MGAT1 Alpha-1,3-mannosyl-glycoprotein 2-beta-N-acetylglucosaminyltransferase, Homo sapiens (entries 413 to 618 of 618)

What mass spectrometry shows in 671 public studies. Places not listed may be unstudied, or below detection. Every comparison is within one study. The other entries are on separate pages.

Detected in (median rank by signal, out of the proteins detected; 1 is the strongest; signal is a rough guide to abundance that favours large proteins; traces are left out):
- SH-SY5Y cells [#6200 of 9400 (4 studies, 4800 to 6600)]
- COR-L24 cells [#5900 of 8500 (1 study)]
- Merkel cell carcinoma xenograft tumor (Homo sapiens with Mus musculus) [#7200 of 11000 (1 study)]

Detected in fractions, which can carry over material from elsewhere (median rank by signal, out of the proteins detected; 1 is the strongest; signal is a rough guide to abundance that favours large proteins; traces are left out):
- HBEC34-KT cells, culture medium [#130 of 5000 (1 study)]
- MIA PaCa-2 cells, culture medium [#140 of 1100 (1 study)]
- myeloma plasma cells, cell surface [#200 of 2000 (1 study)]
- PANC-1 cells, culture medium [#170 of 1200 (1 study)]
- blood plasma, depleted of abundant proteins [#240 of 2200 (3 studies, 180 to 640)]
- cerebrospinal fluid, extracellular vesicles [#200 of 1300 (1 study)]
- myoblasts, membranes [#350 of 3000 (1 study)]
- metastatic melanoma tissue, extracellular vesicles [#490 of 6000 (1 study)]
- glioblastoma cells, mitochondria-associated membranes [#600 of 7500 (1 study)]
- cerebrospinal fluid, bead-enriched fraction [#290 of 1500 (1 study)]
- A549 cells, early endosomes (Homo sapiens with Influenza A virus) [#660 of 7400 (1 study)]
- MRC-5 cells, membranes [#420 of 2800 (1 study)]
- L363 cells, cell surface [#440 of 3000 (1 study)]
- brain microvascular endothelial cells, extracellular vesicles [#450 of 2900 (1 study)]
- myeloma cell lines, cell surface [#250 of 850 (1 study)]
- cardiac progenitor cells, extracellular vesicles [#290 of 1100 (1 study)]
- RPMI 8226 cells, cell surface [#500 of 2900 (2 studies, 340 to 660)]
- plasma cells, cell surface [#570 of 3500 (1 study)]
- P493-6 cells, membranes [#500 of 2700 (1 study)]
- HEK293T cells, culture medium [#390 of 1600 (1 study)]
- HCT116 cells, nucleus [#690 of 4700 (1 study)]
- amniotic fluid, extracellular vesicles [#660 of 4100 (2 studies, 550 to 770)]
- HEK293T cells, extracellular vesicles [#520 of 2500 (1 study)]
- brain microvessels, microvessels [#430 of 1600 (1 study)]
- rhabdomyosarcoma cells, membranes [#730 of 4500 (1 study)]
- MM.1S cells, cell surface [#590 of 2900 (1 study)]
- SHEP21N cells, membranes [#700 of 3200 (1 study)]
- stem cells from human exfoliated deciduous teeth, culture medium [#580 of 2100 (1 study)]
- dental pulp stem cells, culture medium [#640 of 2300 (1 study)]
- foreskin fibroblasts, nucleus [#900 of 4500 (1 study)]
- retinal pigment epithelium, mitochondria-enriched fraction [#900 of 4100 (1 study)]
- ASC52telo cells, extracellular vesicles [#950 of 3700 (1 study)]
- IMR-90 cells, insoluble fraction [#1400 of 7300 (1 study)]
- nasal epithelial cells, mucus [#1100 of 4000 (1 study)]
- cancer-associated fibroblasts, culture medium [#1100 of 4100 (1 study)]
- pancreatic cancer cell lines, culture medium [#1200 of 4100 (1 study)]
- bronchial epithelial cells, mucus [#1100 of 4000 (1 study)]
- fibroblasts, organelles [#1800 of 6700 (1 study)]
- engineered vascular tissue, soluble extract [#2100 of 8100 (1 study)]
- fibroblasts, organelles (Homo sapiens with Murine respirovirus) [#1900 of 6700 (1 study)]
- engineered vascular tissue, ECM-enriched extract (guanidine) [#2100 of 7800 (1 study)]

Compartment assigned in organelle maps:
- Golgi apparatus [U2OS cells, MRC-5 cells, fibroblasts, THP-1 cells, iNeurons, CFBE41o- cells]
- golgi apparatus [Flp-In 293 cells, U2OS cells, liver, HEK293 cells, SGBS adipocytes, THP-1 cells, CFBE41o- cells]

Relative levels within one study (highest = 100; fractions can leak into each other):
- upper aerodigestive tract cancer cell lines 100, thyroid cancer cells 84, liver cancer cell lines 73, central nervous system cancer cell lines 71, down to bone cancer cell lines 27
- BT-549 cells 100, HCC1954 cells 91, HCC1937 cells 55, SK-BR-3 cells 51, down to MCF7 cells 45
- BT-549 cells 100, MDA-MB-231 cells 86, MDA-MB-468 cells 61, HCC2157 cells 55, down to HCC1599 cells 32
- hepatocytes 100, Kupffer cells 73, hepatic stellate cells 47, liver sinusoidal endothelial cells 30
- foreskin fibroblasts 100, induced pluripotent stem cells 40, embryoid bodies 36
- foreskin fibroblasts 100, embryonic stem cells 49, embryoid bodies 39
- foreskin fibroblasts 100, embryoid bodies 51, embryonic stem cells 44
- TOM-1 cells cell surface 100, EBV B lymphoblastoid cells cell surface 96, SUP-B15 cells cell surface 82, SEM cells cell surface 81, down to REH cells cell surface 22
- SK-MEL-3 cells 100, SH-4 cells 94, RPMI-7951 cells 42, SK-MEL-1 cells 29, down to A375 cells 8
- TALL-104 cells 100, Kasumi-10 cells 89, MOLT-16 cells 84, CCRF-SB cells 75, down to MOLT-3 cells 37
- KYSE-270 cells 100, SU.86.86 cells 83, TT cells 10, COR-L24 cells 9
- fractions of trophectoderm stem cells: nanovesicles 100, whole 35
- CAL-33 cells 100, HEK293T cells 31, SK-N-AS cells 28, Jurkat cells 16
- RPE1 cells 100, U2OS cells 38, HEK293T cells 28, HCT116 cells 24
- HuH-6 cells 100, SNU-387 cells 89, HepG2 cells 74, Huh7 cells 73, down to PLC/PRF/5 cells 19
- BLM cells 100, A431 cells 95, SK-MEL-2 cells 80, NCI-H2030 cells 77, down to Jurkat cells 19
- Huh-6 cells 100, SNU-387 cells 90, HepG2 cells 74, Huh7 cells 73, down to PLC/PRF/5 cells 19
- astrocytes 100, GIN28 cells 86, GIN8 cells 28
- astrocytes membranes 100, GIN28 cells membranes 86, GIN8 cells membranes 75, GIN31 cells membranes 37
- NOMO-1 cells 100, MOLM-16 cells 49, K562 cells 30
- fractions of HEK293T cells: REEP5-positive ER membrane vesicles 100, microsomes 33, whole 12
- fractions of HEK293T cells: SEC61b-positive ER membrane vesicles 100, microsomes 47, whole 19
- fractions of MDA-MB-231 cells: motile vesicles 100, large extracellular vesicles 60, blebbisomes 32, small extracellular vesicles 31

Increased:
- long-term zinc treatment vs untreated [human 22Rv1 prostate cancer cells]: 2.2x (n=3)
- CR-1-31-B (10 nM, 36 h) vs DMSO [human A375 melanoma cells]: 1.5x (n=4)
- BRAF-inhibitor-resistant A375R vs parental A375, both DMSO-treated [BRAF-inhibitor-resistant human A375R melanoma cells selected with PLX4032 vs human A375 melanoma cells]: 1.8x (n=4)
- PR8 wild-type influenza A virus infection vs mock [human A549 cells]: 1.5x (n=6)
- NS1 G184R vs NS1 G184 virus (F103/M106 background) [human A549 cells]: 1.8x (n=6)
- NS1 G184R vs NS1 G184 virus (dsRNA-binding mutant, F103/M106 background) [human A549 cells]: 2.5x (n=6)
- 24 h after induction vs uninduced, both DMSO vehicle [chromatin fraction of human BLaER1 cells]: 3.2x (n=3)
- COVID-19 patients vs healthy controls [high-abundance-protein-depleted serum from adult humans]: 1.4x (n=7)
- BT-549 triple-negative breast cancer cells vs non-tumorigenic MCF-10A cells [human BT-549 breast cancer cells vs human MCF-10A breast epithelial cells]: 2.7x (n=9)
- TNFa-mix vs untreated [human Caco-2 cells]: 1.6x (n=6)
- hESC-macrophage engraftment vs no macrophages, day 3 [engineered cardiac microtissues from human embryonic stem cell-derived cardiomyocytes and fibroblasts]: 1.9x (n=7)
- 96 h after BCR stimulation vs before stimulation [primary chronic lymphocytic leukemia B cells from peripheral blood of patients, cultured ex vivo]: 2.3x (n=6)
- covalent PIN1 inhibitor CL41 vs DMSO [cultured human cells]: 1.4x (n=2)
- covalent PIN1 inhibitor CL71 vs DMSO [cultured human cells]: 1.3x (n=2)
- STM METTL3 inhibitor vs DMSO [cultured human cells]: 1.4x (n=4)
- YRDC knockdown vs control knockdown, both in high threonine medium [human GSC456 glioblastoma stem cells]: 1.4x (n=4)
- chronic heat stress 39 °C for 4 days vs 37 °C, wild type [human HEK293T cells]: 1.5x (n=3)
- chronic heat stress 39 °C for 4 days vs 37 °C, Hsp90α knockout [human HEK293T cells]: 1.5x (n=3)
- vaccinia virus infection (18 h) vs mock [human HFFF-TERT fibroblasts, cell-surface glycoprotein enrichment]: 3.1x (n=2)
- RSL3 vs vehicle (DMSO) [human HT-1080 fibrosarcoma cells]: 1.3x (n=3)
- ulcer edge vs paired non-involved tissue [ileal biopsies from patients with Crohn's disease]: 1.6x (n=8)
- induced hepatocytes vs iPSCs, both control [induced hepatocytes differentiated from human iPSCs in culture vs human induced pluripotent stem cells]: 1.8x (n=5)
- ATG12 knockout vs wild type [day-12 induced neurons derived from human H9 embryonic stem cells]: 1.4x (n=3)
- ATG12 knockout vs wild type [human H9 embryonic stem cell-derived induced neurons at day 20 of differentiation]: 1.3x (n=4)
- lesional psoriasis skin vs healthy control skin [laser-microdissected inner epidermis (excluding stratum corneum) of human skin biopsies]: 1.5x (n=8)
- iPSC-derived endothelial cells (day 21) vs undifferentiated iPSCs [human iPSC-derived endothelial cells vs human induced pluripotent stem cells]: 2.4x (n=3)
- day 17 of differentiation vs day 0 [human induced pluripotent stem cells differentiated into keratinocytes in culture]: 1.7x (n=5)
- IL-4 (48 h) vs untreated [macrophages differentiated from human induced pluripotent stem cells]: 2.4x (n=3)
- day 7 of differentiation vs day 0 iPSCs [human Ff-I01 iPSCs differentiated into hepatocyte-like cells in 2D culture]: 1.8x (n=3)
- day 9 of differentiation vs day 0 iPSCs [human Ff-I01 iPSCs differentiated into hepatocyte-like cells in 2D culture]: 2.4x (n=3)
- day 11 of differentiation vs day 0 iPSCs [human Ff-I01 iPSCs differentiated into hepatocyte-like cells in 2D culture]: 4.2x (n=3)
- day 13 of differentiation vs day 0 iPSCs [human Ff-I01 iPSCs differentiated into hepatocyte-like cells in 2D culture]: 6.9x (n=3); this study has 2 more such comparisons
- basal-out suspension culture vs Matrigel culture, both in differentiation medium for 6 days [human jejunal enteroids derived from adult stem cells]: 4.2x (n=4)
- apical-out suspension culture vs Matrigel culture, both in differentiation medium for 6 days [human jejunal enteroids derived from adult stem cells]: 6.7x (n=4)
- erdafitinib-resistant vs parental [human JMSU1 bladder cancer cells]: 1.5x (n=3)
- CDS2 knockout vs control sgRNA [human K562 leukemia cells]: 1.6x (n=4)
- ATP6V1E1 knockdown vs non-targeting control [lysosomes isolated by Lyso-IP from human K562 CRISPRi cells (total lysosomal extract)]: 1.6x (n=3)
- hepatocellular carcinoma tumor vs adjacent non-tumor tissue [liver tissue from patients with hepatocellular carcinoma]: 1.7x (n=124)
- 10 nM R1881 vs ethanol vehicle [human LNCaP cells grown in charcoal-stripped serum medium]: 2.4x (n=3)
- compound T (48 h) vs DMSO [human LNCaP cells]: 2.2x (n=3)
- CL1-5 cell line vs CL1-0 cell line [membrane proteins from human lung adenocarcinoma cell lines]: 4.5x (n=3)
- M1 macrophages vs monocytes [monocyte-derived myeloid cells from healthy human blood donors vs monocytes from healthy human blood donors]: 1.9x (n=3)
- TGF-β1 (10 days) vs untreated [human MCF10A cells]: 1.9x (n=2)
- cisplatin-resistant vs cisplatin-sensitive [human MDA-MB-231 triple-negative breast cancer cells]: 1.6x (n=3)
- actinomycin D (18 h) vs untreated [human MDA-MB-231 breast cancer cells]: 1.5x (n=5)
- BMH-21 (18 h) vs untreated [human MDA-MB-231 breast cancer cells]: 1.6x (n=5)
- doxycycline-induced EWSR1-FLI1 knockdown vs untreated [human MHH-ES-1 Ewing sarcoma cells with doxycycline-inducible EWSR1-FLI1 shRNA]: 10x (n=3)
- wild-type COX4I1 cDNA vs empty vector [mitochondria isolated from COX4I1-knockout human MOLM-13 leukemia cells]: 1.3x (n=3)
- HPV8-E7 wild type vs empty vector [culture supernatant of human N/TERT keratinocytes grown on fibronectin]: 2x (n=6)
- JWJ-01-306 (5 days) vs DMSO [human pancreatic ductal adenocarcinoma cells]: 1.6x (n=3)
- 5 uM brequinar (24 h) vs DMSO [human PaTu-8988T pancreatic cancer cells]: 1.4x (n=3)
- long-term zinc treatment vs untreated [human PC-3 prostate cancer cells]: 1.9x (n=3)
- doxycycline-induced EWSR1-FLI1 knockdown vs untreated [human RD-ES Ewing sarcoma cells with doxycycline-inducible EWSR1-FLI1 shRNA]: 1.6x (n=3)
- palbociclib alone (enlarged) vs palbociclib plus Torin1 for 6 days [human RPE1 cells arrested in G1 with palbociclib]: 2x (n=3)
- enlarged cells vs contact-inhibited cells, both in palbociclib for 6 days [human RPE1 cells arrested in G1 with palbociclib]: 1.4x (n=3)
- BCH-HSP-C01 vs DMSO vehicle, in AP4B1 knockout cells [retinoic acid-differentiated human SH-SY5Y neuroblastoma cells]: quantified only in KO C01 (n=6)
- FT671 vs DMSO, undifferentiated [human SH-SY5Y neuroblastoma cells]: quantified only in Undiff FT671 (n=3)
- abrocitinib 4 weeks vs before treatment, lesional skin [skin tape strips from adults with moderate-to-severe atopic dermatitis, abrocitinib arm]: 1.6x (n=11)
- DOT1L inhibitor plus EZH2 inhibitor vs DMSO [human SU-DHL-6 diffuse large B cell lymphoma cells]: 2x (n=4)
- acidic pH 6.4 vs pH 7.4, both in hypoxia [human SW1222 colorectal cancer cells]: 1.8x (n=3)
- PMA-differentiated M0 macrophages vs undifferentiated THP-1 monocytes [PMA-differentiated human THP-1 macrophages vs human THP-1 cells]: 2.7x (n=3)
- CPSF6 knockdown vs non-silencing control, both at 39 °C [human U-2 OS osteosarcoma cells]: 1.6x (n=4)
- TBXT-inhibiting DARPin D4 vs control DARPin E3_5, both with non-targeting sgRNA [human UM-Chor1 chordoma cells expressing Cas9]: 1.6x (n=3)
- 1 nM R1881 for 14 h vs DMSO [human VCaP prostate cancer cells after 2 days in hormone-deprived medium]: 2x (n=3)
- 1 nM R1881 for 28 h vs DMSO [human VCaP prostate cancer cells after 2 days in hormone-deprived medium]: 2.3x (n=3)
- GRASP55 knockout vs wild type [secreted proteins in culture medium of human WI-26 fibroblasts]: 1.7x (n=4)

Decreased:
- 22Rv1 prostate cancer cells vs benign RWPE-1 cells, both in MEM [human 22Rv1 prostate cancer cells vs human RWPE-1 benign prostate epithelial cells]: 2.8x (n=3)
- subarachnoid hemorrhage vs control [cerebrospinal fluid from human patients]: 1.4x (n=4)
- cortical organoids (IDMA medium) vs undifferentiated iPSCs [10-week cortical organoids differentiated from human induced pluripotent stem cells vs human induced pluripotent stem cells (UCLiOO017-A-1 line)]: quantified only in iPSC (n=3)
- 14 days of differentiation (PBS) vs undifferentiated [human neural stem cells differentiated in culture for 14 days vs human neural stem cells in culture]: 1.6x (n=3)
- polychromatophilic stage vs late basophilic stage [FACS-sorted erythroid cells from in vitro differentiation of human CD34+ hematopoietic stem and progenitor cells]: 1.7x (n=4)
- Ngn2-induced neurons (18 days) vs hiPSCs [human hiPSC-derived Ngn2-induced neurons vs human hiPSCs]: 2.4x (n=2)
- day 4 vs day 0 of neuronal differentiation [H9 human embryonic stem cells differentiating into induced neurons by NGN2 induction]: 2.3x (n=2)
- day 6 vs day 0 of neuronal differentiation [H9 human embryonic stem cells differentiating into induced neurons by NGN2 induction]: 2.9x (n=2)
- day 8 vs day 0 of neuronal differentiation [H9 human embryonic stem cells differentiating into induced neurons by NGN2 induction]: 4.3x (n=2)
- day 10 vs day 0 of neuronal differentiation [H9 human embryonic stem cells differentiating into induced neurons by NGN2 induction]: 4.6x (n=2)
- day 12 vs day 0 of neuronal differentiation [H9 human embryonic stem cells differentiating into induced neurons by NGN2 induction]: 5.2x (n=2)
- day 7 of neuronal induction vs undifferentiated iPSCs [human iPSC-derived cells carrying doxycycline-inducible NGN2, cultured feeder-free]: 5.7x (n=3)
- day 14 of neuronal induction vs undifferentiated iPSCs [human iPSC-derived cells carrying doxycycline-inducible NGN2, cultured feeder-free]: 4.4x (n=3)
- iPSC 201B7 vs parental dermal fibroblasts [human induced pluripotent stem cells 201B7 vs human dermal fibroblasts HDF1388 in culture]: 3.7x (n=3)
- day 60 vs day 5 of maturation, wild type [human iPSC-derived cardiomyocytes]: 4x (n=3)
- IFNγ plus LPS vs IL-4 (48 h) [macrophages differentiated from human induced pluripotent stem cells]: 2.8x (n=3)
- day 3 of neuronal differentiation vs undifferentiated iPSCs [human KOLF2.1J iPSCs differentiated into neurons in culture]: 2.1x (n=5)
- day 7 of neuronal differentiation vs undifferentiated iPSCs [human KOLF2.1J iPSCs differentiated into neurons in culture]: 4.2x (n=5)
- day 10 of neuronal differentiation vs undifferentiated iPSCs [human KOLF2.1J iPSCs differentiated into neurons in culture]: 4.7x (n=5)
- day 14 of neuronal differentiation vs undifferentiated iPSCs [human KOLF2.1J iPSCs differentiated into neurons in culture]: 5.8x (n=5); this study has 2 more such comparisons
- differentiation day 1 (24 h) vs proliferating myoblasts (day -1) [immortalized human KM155C25 skeletal muscle satellite cells]: 1.8x (n=3)
- differentiation day 2 (48 h) vs proliferating myoblasts (day -1) [immortalized human KM155C25 skeletal muscle satellite cells]: 1.8x (n=3)
- differentiation day 3 (72 h) vs proliferating myoblasts (day -1) [immortalized human KM155C25 skeletal muscle satellite cells]: 1.7x (n=3)
- differentiation day 4 (96 h) vs proliferating myoblasts (day -1) [immortalized human KM155C25 skeletal muscle satellite cells]: 1.7x (n=3)
- LNCaP prostate cancer cells vs benign RWPE-1 cells, both in MEM [human LNCaP prostate cancer cells vs human RWPE-1 benign prostate epithelial cells]: 2.2x (n=3)
- radioresistant vs parental (radiosensitive) [human MDA-MB-231 triple-negative breast cancer cells]: 2.2x (n=3)
- 100 nM crenolanib vs DMSO control [extracellular vesicles secreted by human MOLM-14 acute myeloid leukemia cells]: 1.4x (n=3)
- CAF-induced MDSC vs immature dendritic cells [monocyte-derived myeloid cells from healthy human blood donors]: 2.1x (n=3)
- day 10 vs day 1 of differentiation, with IGF1 [primary human myotubes differentiated in culture from skeletal muscle myoblasts in serum-free medium]: 2.2x (n=4)
- pancreatoblastoma vs normal [formalin-fixed paraffin-embedded pancreas tissue from people]: 2.4x (n=9)
- STAU1 knockdown vs control [human RD embryonal rhabdomyosarcoma cells]: 1.9x (n=3)
- day 3 vs day 0 of neuronal induction, 2D culture [human ReNcell neural stem cells differentiated into neurons]: 2.3x (n=2)
- day 8 vs day 0 of neuronal induction, 2D culture [human ReNcell neural stem cells differentiated into neurons]: 2.4x (n=2)
- day 18 vs day 0 of neuronal induction, 2D culture [human ReNcell neural stem cells differentiated into neurons]: 2.2x (n=2)
- 10 µM TBBPA vs DMSO (8 days) [in vitro differentiated human SGBS adipocytes]: 1.5x (n=4)
- differentiation for 10 days vs undifferentiated, wild type [human SH-SY5Y neuroblastoma cells]: 1.7x (n=3)
- MPP8 knockout vs non-targeting control [human SK-N-BE2 neuroblastoma cells expressing Cas9]: quantified only in NTC control (n=3)
- 500 nM decitabine vs untreated [human SKOV3-IP1 ovarian cancer cells]: 2.4x (n=3)
- periprosthetic joint infection vs non-infectious arthroplasty failure [sonicate fluid from arthroplasty components removed at revision surgery from people]: 2.2x (n=24)
- 4 days vs 0 min of differentiation [human pluripotent stem cells differentiating into cerebral organoids]: 1.4x (n=4)
- 8 days vs 0 min of differentiation [human pluripotent stem cells differentiating into cerebral organoids]: 1.4x (n=4)
- MZ1-resistant vs parental [human SUM159 breast cancer cells]: 1.9x (n=4)
- H2O2 (20 min) vs untreated [chromatin fraction of human U2OS cells]: 2x (n=4)
- H2O2 (60 min) vs untreated [chromatin fraction of human U2OS cells]: 1.7x (n=4)

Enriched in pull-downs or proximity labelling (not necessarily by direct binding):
- TMEM192-3xHA vs TMEM192-2xFLAG IP, in parental cells [lysosome immunoprecipitations from human 293T cells expressing tagged TMEM192]: quantified only in PAR HA LysoIP (n=4)
- biotinylated glycoproteins vs non-biotinylated background, parental cells [culture medium of human 293T cells]: quantified only in PAR secretome (n=4)
- EMC1-myc (Bpa variants) pull-down vs empty vector control [anti-myc pull-downs from human HEK293T cells]: 4.9x (n=4)
- PRICKLE2 miniTurboID vs miniTurboID alone [streptavidin pull-downs of biotinylated proteins from human HEK293 T-REx cells expressing miniTurboID-V5]: 2.9x (n=5)
- Ac4GalNAz-labelled pull-down vs vehicle (DMSO) pull-down [streptavidin pull-downs of newly synthesized extracellular matrix proteins from human NCI-H358 lung carcinoma cells grown in decellularized rat lung scaffolds]: quantified only in scaffold Ac4GalNAz (n=3)
- 673A-Ald probe pull-down vs DMSO no-probe control [streptavidin pull-downs from human cells with doxycycline-induced NRAS Q61R expression after 14 days of senescence induction]: quantified only in 673A-Ald probe (n=4)

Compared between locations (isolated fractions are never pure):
- late vs early endosomes, infected without amphotericin B [Homo sapiens A549 cells]: 5x lower (n=3)
- immune-enriched vs tumor-enriched cellular neighborhood [archival FFPE triple-negative breast cancer tissue, laser-microdissected cellular neighborhoods]: 1.8x higher (n=4)
- CAF secretome vs colorectal cancer cell secretome [Homo sapiens culture medium]: 1.6x higher (n=9)
- P1 subpopulation vs unfractionated bulk sEVs [Homo sapiens cardiac progenitor cells extracellular vesicles]: 2.7x lower (n=4)
- membrane/organelle fraction vs cytosol, resting cells [Homo sapiens CD4+ T cells]: 3x higher (n=3)
- isolated cerebral vessels vs bulk cortical tissue [cortical brain tissue of healthy adult humans]: 28x higher (n=4)
- extracellular vesicles vs input CSF [Homo sapiens cerebrospinal fluid]: 10x higher (n=2, technical repeats)
- fibroblasts vs iPSCs [Homo sapiens]: 2.5x higher (n=3)
- foreskin fibroblasts vs H9 embryonic stem cells [Homo sapiens]: 2.1x higher (n=3)
- foreskin fibroblasts vs HS980 embryonic stem cells [Homo sapiens]: 2.3x higher (n=3)
- nuclear vs cytoplasmic fraction, mock-infected [Homo sapiens foreskin fibroblasts]: 6.3x higher (n=3)
- immortalized HCMEC/D3 cells vs primary HBMVEC [Homo sapiens]: 2.2x lower (n=3)
- nuclear fraction vs cytoplasmic fraction [Homo sapiens HEK293F cells]: quantified only in nucleus input (n=4)
- microsomes vs cell lysate [human HEK293T cells expressing cleavable epitope-tagged SEC61b]: 2.2x higher (n=3)
- HepG2 cells vs PH5CH hepatocytes [Homo sapiens]: 1.9x higher (n=3)
- Huh-7 Lunet hepatoma cells vs HEK293 cells [Homo sapiens]: quantified only in Huh-7 Lunet (n=4)
- liver sinusoidal endothelial cells vs hepatocytes [Homo sapiens]: 3.1x lower (n=3)
- MoVes vs small EVs [extracellular vesicles from human MDA-MB-231 breast cancer cells]: 3.3x higher (n=3)
- ductal organoids vs exocrine tissue [Homo sapiens]: 3x lower (n=2)
- islets vs exocrine tissue, non-pregnant [Homo sapiens]: 1.6x lower (n=6)
- RS4;11 B-ALL cells vs EBV B lymphoblastoid cells [Homo sapiens cell surface]: 2.2x lower (n=3)